**Macaca fascicularis MAT2B Methionine adenosyltransferase 2 subunit beta**

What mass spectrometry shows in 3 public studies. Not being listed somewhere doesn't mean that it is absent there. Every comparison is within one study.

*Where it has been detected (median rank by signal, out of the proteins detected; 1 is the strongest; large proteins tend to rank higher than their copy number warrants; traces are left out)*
liver	#910 of 4300 (1 study)
spinal cord	#1300 of 5200 (1 study)
cerebral cortex	#1400 of 5300 (1 study)

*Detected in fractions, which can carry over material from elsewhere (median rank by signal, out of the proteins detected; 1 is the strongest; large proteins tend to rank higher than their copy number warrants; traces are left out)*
cerebral cortex, synaptosomes	#680 of 7900 (1 study)